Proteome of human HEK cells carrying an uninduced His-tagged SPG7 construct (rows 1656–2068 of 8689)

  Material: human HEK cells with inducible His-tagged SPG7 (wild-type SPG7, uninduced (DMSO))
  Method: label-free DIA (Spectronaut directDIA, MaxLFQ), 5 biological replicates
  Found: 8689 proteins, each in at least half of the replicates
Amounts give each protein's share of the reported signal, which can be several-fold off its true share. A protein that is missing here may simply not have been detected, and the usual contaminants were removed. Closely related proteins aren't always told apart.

  CMTR1 [Q8N1G2] — 77 ppm
  GOLIM4 [O00461] — 77 ppm
  RAB5B [P61020] — 77 ppm
  NACC1 [Q96RE7] — 77 ppm
  MYO1B [O43795] — 76 ppm
  EHD3 [Q9NZN3] — 76 ppm
  CPSF1 [Q10570] — 76 ppm
  LTN1 [O94822] — 76 ppm
  GALNT7 [Q86SF2] — 76 ppm
  PANK4 [Q9NVE7] — 76 ppm
  CORO1B [Q9BR76] — 76 ppm
  WASHC2A [Q641Q2] — 76 ppm
  RABGGTB [P53611] — 76 ppm
  NELFE [P18615] — 76 ppm
  NLN [Q9BYT8] — 76 ppm
  MAP7D1 [Q3KQU3] — 76 ppm
  MRPL1 [Q9BYD6] — 76 ppm
  ALDH4A1 [P30038] — 76 ppm
  PKN1 [Q16512] — 76 ppm
  SEC23B [Q15437] — 76 ppm
  PPID [Q08752] — 76 ppm
  DDI2 [Q5TDH0] — 76 ppm
  ENOPH1 [Q9UHY7] — 76 ppm
  MYO1C [O00159] — 76 ppm
  SCAMP1 [O15126] — 76 ppm
  GFPT1 [Q06210] — 76 ppm
  ALDH5A1 [P51649] — 75 ppm
  CPT2 [P23786] — 75 ppm
  LSM6 [P62312] — 75 ppm
  ERO1B [Q86YB8] — 75 ppm
  HDHD5 [Q9BXW7] — 75 ppm
  OPA1 [O60313] — 75 ppm
  UBQLN2 [Q9UHD9] — 75 ppm
  NCBP3 [Q53F19] — 75 ppm
  FECH [P22830] — 75 ppm
  IRGQ [Q8WZA9] — 75 ppm
  PRAF2 [O60831] — 75 ppm
  FRG1 [Q14331] — 75 ppm
  BRD3 [Q15059] — 75 ppm
  RNMT [O43148] — 75 ppm
  EHD1 [Q9H4M9] — 75 ppm
  YTHDC2 [Q9H6S0] — 75 ppm
  EDC3 [Q96F86] — 75 ppm
  GLUL [P15104] — 75 ppm
  MPP1 [Q00013] — 75 ppm
  CNOT10 [Q9H9A5] — 75 ppm
  LNPK [Q9C0E8] — 74 ppm
  SMARCB1 [Q12824] — 74 ppm
  ASCC2 [Q9H1I8] — 74 ppm
  MLEC [Q14165] — 74 ppm
  PITPNA [Q00169] — 74 ppm
  RAB1B [Q9H0U4] — 74 ppm
  FAM98A [Q8NCA5] — 74 ppm
  MRPL23 [Q16540] — 74 ppm
  VTA1 [Q9NP79] — 74 ppm
  SF3B6 [Q9Y3B4] — 74 ppm
  NVL [O15381] — 74 ppm
  SMARCD1 [Q96GM5] — 74 ppm
  GTF2F1 [P35269] — 74 ppm
  DHCR24 [Q15392] — 73 ppm
  BZW2 [Q9Y6E2] — 73 ppm
  GPX4 [P36969] — 73 ppm
  PAPOLA [P51003] — 73 ppm
  PI4KA [P42356] — 73 ppm
  REXO2 [Q9Y3B8] — 73 ppm
  LRRFIP1 [Q32MZ4] — 73 ppm
  COPS5 [Q92905] — 73 ppm
  GALNT4 [Q8N4A0] — 73 ppm
  FYTTD1 [Q96QD9] — 73 ppm
  ABCB10 [Q9NRK6] — 72 ppm
  TAB1 [Q15750] — 72 ppm
  CNOT3 [O75175] — 72 ppm
  ABRAXAS2 [Q15018] — 72 ppm
  TXN [P10599] — 72 ppm
  ATP6V1H [Q9UI12] — 72 ppm
  MMS19 [Q96T76] — 72 ppm
  NOL12 [Q9UGY1] — 72 ppm
  KIF13B [Q9NQT8] — 72 ppm
  WDR5 [P61964] — 72 ppm
  F11R [Q9Y624] — 72 ppm
  GAR1 [Q9NY12] — 72 ppm
  ALG5 [Q9Y673] — 71 ppm
  KIN [O60870] — 71 ppm
  LYPLAL1 [Q5VWZ2] — 71 ppm
  ROCK1 [Q13464] — 71 ppm
  DERA [Q9Y315] — 71 ppm
  MTOR [P42345] — 71 ppm
  CASP8 [Q14790] — 71 ppm
  YWHAH [Q04917] — 71 ppm
  PSMD10 [O75832] — 71 ppm
  CTR9 [Q6PD62] — 71 ppm
  SMARCD2 [Q92925] — 70 ppm
  UBE2O [Q9C0C9] — 70 ppm
  FAF1 [Q9UNN5] — 70 ppm
  TFIP11 [Q9UBB9] — 70 ppm
  ATXN2 [Q99700] — 70 ppm
  SELENBP1 [Q13228] — 70 ppm
  RAB3GAP2 [Q9H2M9] — 70 ppm
  PDE12 [Q6L8Q7] — 70 ppm
  IRAK1 [P51617] — 70 ppm
  MLF2 [Q15773] — 70 ppm
  PURB [Q96QR8] — 70 ppm
  NCAM1 [P13591] — 70 ppm
  TMEM205 [Q6UW68] — 70 ppm
  MTPAP [Q9NVV4] — 70 ppm
  SNF8 [Q96H20] — 70 ppm
  NCSTN [Q92542] — 70 ppm
  SPEN [Q96T58] — 70 ppm
  FAR1 [Q8WVX9] — 70 ppm
  HOOK1 [Q9UJC3] — 70 ppm
  MFF [Q9GZY8] — 69 ppm
  SAP30BP [Q9UHR5] — 69 ppm
  COPS3 [Q9UNS2] — 69 ppm
  SAP18 [O00422] — 69 ppm
  LCLAT1 [Q6UWP7] — 69 ppm
  NUP153 [P49790] — 69 ppm
  NBN [O60934] — 69 ppm
  NELFB [Q8WX92] — 69 ppm
  GMPPB [Q9Y5P6] — 69 ppm
  GRIPAP1 [Q4V328] — 69 ppm
  NIBAN2 [Q96TA1] — 69 ppm
  FIP1L1 [Q6UN15] — 69 ppm
  GBF1 [Q92538] — 68 ppm
  SLC27A2 [O14975] — 68 ppm
  ANXA3 [P12429] — 68 ppm
  SATB1 [Q01826] — 68 ppm
  DAG1 [Q14118] — 68 ppm
  AUP1 [Q9Y679] — 68 ppm
  SACM1L [Q9NTJ5] — 68 ppm
  GCLC [P48506] — 68 ppm
  ARGLU1 [Q9NWB6] — 68 ppm
  BRIX1 [Q8TDN6] — 68 ppm
  ELMOD2 [Q8IZ81] — 68 ppm
  SDF4 [Q9BRK5] — 67 ppm
  MRPL38 [Q96DV4] — 67 ppm
  NEDD8 [Q15843] — 67 ppm
  TXNL4A [P83876] — 67 ppm
  NADK2 [Q4G0N4] — 67 ppm
  PDXDC1 [Q6P996] — 67 ppm
  PDCD6 [O75340] — 67 ppm
  OSBP [P22059] — 67 ppm
  MRPS9 [P82933] — 67 ppm
  BICD2 [Q8TD16] — 67 ppm
  NUDT16L1 [Q9BRJ7] — 67 ppm
  PHAX [Q9H814] — 67 ppm
  POR [P16435] — 67 ppm
  REXO4 [Q9GZR2] — 66 ppm
  SDE2 [Q6IQ49] — 66 ppm
  SERPINB6 [P35237] — 66 ppm
  ADPRS [Q9NX46] — 66 ppm
  STAT3 [P40763] — 66 ppm
  POLA1 [P09884] — 66 ppm
  TMED4 [Q7Z7H5] — 66 ppm
  SRSF11 [Q05519] — 66 ppm
  SYMPK [Q92797] — 66 ppm
  RMDN1 [Q96DB5] — 66 ppm
  AGPAT3 [Q9NRZ7] — 66 ppm
  UBAP2 [Q5T6F2] — 66 ppm
  BPTF [Q12830] — 65 ppm
  KLC4 [Q9NSK0] — 65 ppm
  RAF1 [P04049] — 65 ppm
  HMOX1 [P09601] — 65 ppm
  PRKAA2 [P54646] — 65 ppm
  SNAP29 [O95721] — 65 ppm
  SPDL1 [Q96EA4] — 65 ppm
  ESYT2 [A0FGR8] — 65 ppm
  TMEM259 [Q4ZIN3] — 65 ppm
  QDPR [P09417] — 65 ppm
  BAK1 [Q16611] — 65 ppm
  NDUFV2 [P19404] — 65 ppm
  SRSF6 [Q13247] — 65 ppm
  GNAI2 [P04899] — 65 ppm
  PLRG1 [O43660] — 65 ppm
  BAZ1A [Q9NRL2] — 65 ppm
  ABI1 [Q8IZP0] — 65 ppm
  RIOX1 [Q9H6W3] — 65 ppm
  STEEP1 [Q9H5V9] — 65 ppm
  ELAVL2 [Q12926] — 65 ppm
  ERC1 [Q8IUD2] — 65 ppm
  URI1 [O94763] — 65 ppm
  PHIP [Q8WWQ0] — 65 ppm
  UNC119B [A6NIH7] — 64 ppm
  BCS1L [Q9Y276] — 64 ppm
  SLC19A1 [P41440] — 64 ppm
  CLASP2 [O75122] — 64 ppm
  STX5 [Q13190] — 64 ppm
  ADNP [Q9H2P0] — 64 ppm
  CLCC1 [Q96S66] — 64 ppm
  NLE1 [Q9NVX2] — 64 ppm
  FMC1 [Q96HJ9] — 64 ppm
  YARS2 [Q9Y2Z4] — 64 ppm
  HK2 [P52789] — 64 ppm
  CEBPZ [Q03701] — 64 ppm
  RAD21 [O60216] — 64 ppm
  RBM12B [Q8IXT5] — 64 ppm
  ACBD5 [Q5T8D3] — 63 ppm
  SDF2L1 [Q9HCN8] — 63 ppm
  NELFA [Q9H3P2] — 63 ppm
  CAMK2B [Q13554] — 63 ppm
  SNRPD1 [P62314] — 63 ppm
  THOC5 [Q13769] — 63 ppm
  LNPEP [Q9UIQ6] — 63 ppm
  MRPS15 [P82914] — 63 ppm
  CTNNB1 [P35222] — 63 ppm
  DNAJB12 [Q9NXW2] — 63 ppm
  PRIM2 [P49643] — 63 ppm
  ASPH [Q12797] — 63 ppm
  CTDSPL2 [Q05D32] — 63 ppm
  GIPC1 [O14908] — 63 ppm
  RAI14 [Q9P0K7] — 63 ppm
  AHCTF1 [Q8WYP5] — 63 ppm
  CLASP1 [Q7Z460] — 63 ppm
  SUZ12 [Q15022] — 63 ppm
  CHID1 [Q9BWS9] — 63 ppm
  CHMP7 [Q8WUX9] — 63 ppm
  TBCE [Q15813] — 63 ppm
  GMFB [P60983] — 63 ppm
  LAMC1 [P11047] — 63 ppm
  PAXBP1 [Q9Y5B6] — 63 ppm
  ACTR1A [P61163] — 63 ppm
  RBM27 [Q9P2N5] — 62 ppm
  CIAO1 [O76071] — 62 ppm
  STRBP [Q96SI9] — 62 ppm
  PPCS [Q9HAB8] — 62 ppm
  WAC [Q9BTA9] — 62 ppm
  TEX10 [Q9NXF1] — 62 ppm
  ANKHD1 [Q8IWZ3] — 62 ppm
  EPS15L1 [Q9UBC2] — 62 ppm
  PIP4K2A [P48426] — 62 ppm
  AKAP1 [Q92667] — 62 ppm
  NUCKS1 [Q9H1E3] — 62 ppm
  MRM3 [Q9HC36] — 62 ppm
  ZNF638 [Q14966] — 62 ppm
  SYAP1 [Q96A49] — 62 ppm
  UCHL5 [Q9Y5K5] — 62 ppm
  SAMD4B [Q5PRF9] — 62 ppm
  MICALL1 [Q8N3F8] — 62 ppm
  PPP4R3A [Q6IN85] — 62 ppm
  TELO2 [Q9Y4R8] — 62 ppm
  INF2 [Q27J81] — 62 ppm
  COPS7A [Q9UBW8] — 62 ppm
  TBCD [Q9BTW9] — 62 ppm
  PPME1 [Q9Y570] — 62 ppm
  GAA [P10253] — 61 ppm
  HBS1L [Q9Y450] — 61 ppm
  MYO1D [O94832] — 61 ppm
  WBP2 [Q969T9] — 61 ppm
  PRUNE1 [Q86TP1] — 61 ppm
  ANAPC1 [Q9H1A4] — 61 ppm
  MT-CO2 [P00403] — 61 ppm
  LUZP1 [Q86V48] — 61 ppm
  NT5C2 [P49902] — 61 ppm
  ERP44 [Q9BS26] — 61 ppm
  ADK [P55263] — 61 ppm
  SEPTIN2 [Q15019] — 61 ppm
  ERCC6L [Q2NKX8] — 61 ppm
  HPF1 [Q9NWY4] — 61 ppm
  ALDH16A1 [Q8IZ83] — 61 ppm
  DYNLRB1 [Q9NP97] — 61 ppm
  LRRC41 [Q15345] — 61 ppm
  BAG3 [O95817] — 61 ppm
  SCRN1 [Q12765] — 61 ppm
  OGDH [Q02218] — 61 ppm
  PHKG2 [P15735] — 61 ppm
  NAA50 [Q9GZZ1] — 61 ppm
  GPD1L [Q8N335] — 61 ppm
  PUS7 [Q96PZ0] — 61 ppm
  NPM1 [P06748] — 60 ppm
  GNPNAT1 [Q96EK6] — 60 ppm
  SNW1 [Q13573] — 60 ppm
  POLE [Q07864] — 60 ppm
  USP24 [Q9UPU5] — 60 ppm
  CA8 [P35219] — 60 ppm
  PRKAR2A [P13861] — 60 ppm
  CDC23 [Q9UJX2] — 60 ppm
  CARS2 [Q9HA77] — 60 ppm
  PM20D2 [Q8IYS1] — 60 ppm
  ANK3 [Q12955] — 60 ppm
  CWC15 [Q9P013] — 60 ppm
  NEK9 [Q8TD19] — 60 ppm
  PDCD2L [Q9BRP1] — 60 ppm
  H2BC12/H2BC12L/H2BC4 [O60814] — 60 ppm
  MCTS1 [Q9ULC4] — 60 ppm
  PREB [Q9HCU5] — 60 ppm
  COG5 [Q9UP83] — 60 ppm
  RO60 [P10155] — 60 ppm
  VPS45 [Q9NRW7] — 60 ppm
  MPZL1 [O95297] — 60 ppm
  EXOC5 [O00471] — 60 ppm
  DNAJC10 [Q8IXB1] — 60 ppm
  AP3B1 [O00203] — 60 ppm
  DHCR7 [Q9UBM7] — 59 ppm
  UQCRB [P14927] — 59 ppm
  SLTM [Q9NWH9] — 59 ppm
  RBM8A [Q9Y5S9] — 59 ppm
  EIF6 [P56537] — 59 ppm
  KHDRBS3 [O75525] — 59 ppm
  AHCYL2 [Q96HN2] — 59 ppm
  RANBP9 [Q96S59] — 59 ppm
  NR3C1 [P04150] — 59 ppm
  MRI1 [Q9BV20] — 59 ppm
  RBM5 [P52756] — 59 ppm
  ZNF346 [Q9UL40] — 59 ppm
  CYFIP2 [Q96F07] — 59 ppm
  CYB5R1 [Q9UHQ9] — 59 ppm
  METTL3 [Q86U44] — 59 ppm
  PFDN1 [O60925] — 59 ppm
  PTPN2 [P17706] — 59 ppm
  SETD3 [Q86TU7] — 59 ppm
  PRDX2 [P32119] — 59 ppm
  SMAP2 [Q8WU79] — 59 ppm
  MEAF6 [Q9HAF1] — 59 ppm
  HIBADH [P31937] — 59 ppm
  IPO11 [Q9UI26] — 59 ppm
  RAB3GAP1 [Q15042] — 58 ppm
  MYCBP [Q99417] — 58 ppm
  COMMD4 [Q9H0A8] — 58 ppm
  NSUN5 [Q96P11] — 58 ppm
  MAPRE2 [Q15555] — 58 ppm
  MYH14 [Q7Z406] — 58 ppm
  DPP9 [Q86TI2] — 58 ppm
  NDRG1 [Q92597] — 58 ppm
  NOP16 [Q9Y3C1] — 58 ppm
  ARPC1B [O15143] — 58 ppm
  TBL2 [Q9Y4P3] — 58 ppm
  EXOC7 [Q9UPT5] — 58 ppm
  SBNO1 [A3KN83] — 58 ppm
  ACSL1 [P33121] — 58 ppm
  KIF3A [Q9Y496] — 58 ppm
  CPVL [Q9H3G5] — 58 ppm
  LAMP2 [P13473] — 58 ppm
  CDKAL1 [Q5VV42] — 58 ppm
  TBL1XR1 [Q9BZK7] — 58 ppm
  RPF2 [Q9H7B2] — 58 ppm
  THUMPD1 [Q9NXG2] — 57 ppm
  GPATCH4 [Q5T3I0] — 57 ppm
  GOLGA3 [Q08378] — 57 ppm
  RRP9 [O43818] — 57 ppm
  PPIL3 [Q9H2H8] — 57 ppm
  LPCAT1 [Q8NF37] — 57 ppm
  GLS [O94925] — 57 ppm
  NUSAP1 [Q9BXS6] — 57 ppm
  RPP38 [P78345] — 57 ppm
  WASF2 [Q9Y6W5] — 57 ppm
  SFSWAP [Q12872] — 57 ppm
  PRPSAP2 [O60256] — 57 ppm
  OSBPL9 [Q96SU4] — 57 ppm
  GLMN [Q92990] — 57 ppm
  DPF2 [Q92785] — 57 ppm
  AFDN [P55196] — 57 ppm
  GLB1 [P16278] — 57 ppm
  TRRAP [Q9Y4A5] — 57 ppm
  NIPBL [Q6KC79] — 57 ppm
  MAN2A1 [Q16706] — 57 ppm
  GLDC [P23378] — 56 ppm
  SMARCC1 [Q92922] — 56 ppm
  ATP5MF [P56134] — 56 ppm
  EXOC8 [Q8IYI6] — 56 ppm
  PEX5 [P50542] — 56 ppm
  CDC40 [O60508] — 56 ppm
  GTF3C5 [Q9Y5Q8] — 56 ppm
  GOLGB1 [Q14789] — 56 ppm
  UCK2 [Q9BZX2] — 56 ppm
  APPL1 [Q9UKG1] — 56 ppm
  TTC5 [Q8N0Z6] — 56 ppm
  PPAN [Q9NQ55] — 56 ppm
  RAP2A [P10114] — 56 ppm
  NUDT3 [O95989] — 56 ppm
  NUDCD1 [Q96RS6] — 56 ppm
  EXOSC1 [Q9Y3B2] — 56 ppm
  EXOSC2 [Q13868] — 56 ppm
  LMCD1 [Q9NZU5] — 56 ppm
  USP15 [Q9Y4E8] — 56 ppm
  POGZ [Q7Z3K3] — 55 ppm
  MTMR6 [Q9Y217] — 55 ppm
  PUM3 [Q15397] — 55 ppm
  SCAF1 [Q9H7N4] — 55 ppm
  DPYSL5 [Q9BPU6] — 55 ppm
  NUP37 [Q8NFH4] — 55 ppm
  GLYR1 [Q49A26] — 55 ppm
  TMED1 [Q13445] — 55 ppm
  PSME2 [Q9UL46] — 55 ppm
  SCAMP2 [O15127] — 55 ppm
  TEX264 [Q9Y6I9] — 55 ppm
  MSI2 [Q96DH6] — 55 ppm
  ARFIP1 [P53367] — 55 ppm
  ABHD14B [Q96IU4] — 55 ppm
  YBX1 [P67809] — 55 ppm
  MRPL41 [Q8IXM3] — 55 ppm
  RAB10 [P61026] — 55 ppm
  DCTD [P32321] — 55 ppm
  SHMT1 [P34896] — 54 ppm
  ATG3 [Q9NT62] — 54 ppm
  PCMT1 [P22061] — 54 ppm
  HACL1 [Q9UJ83] — 54 ppm
  NAGK [Q9UJ70] — 54 ppm
  KYAT3 [Q6YP21] — 54 ppm
  ANXA7 [P20073] — 54 ppm
  SNRNP27 [Q8WVK2] — 54 ppm
  SCAF11 [Q99590] — 54 ppm
  YRDC [Q86U90] — 54 ppm
  AP1M1 [Q9BXS5] — 54 ppm
  NDUFS4 [O43181] — 54 ppm
  L3MBTL2 [Q969R5] — 54 ppm
  WDR6 [Q9NNW5] — 54 ppm
  DTD1 [Q8TEA8] — 54 ppm
  TSNAX [Q99598] — 54 ppm
  CREBBP [Q92793] — 54 ppm
  PPIE [Q9UNP9] — 54 ppm
  ELP3 [Q9H9T3] — 54 ppm
  SEC24C [P53992] — 53 ppm
  PDE6D [O43924] — 53 ppm
  HMOX2 [P30519] — 53 ppm